# APZ42_022724 – 40S ribosomal protein S13, Daphnia magna

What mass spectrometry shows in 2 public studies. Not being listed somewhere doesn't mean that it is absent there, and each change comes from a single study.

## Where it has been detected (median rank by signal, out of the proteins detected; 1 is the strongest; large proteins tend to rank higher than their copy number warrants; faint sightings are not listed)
• gut — no. 150 of 5000 (1 study)
• whole organism — no. 120 of 2300 (1 study)
• whole body — no. 250 of 4400 (1 study)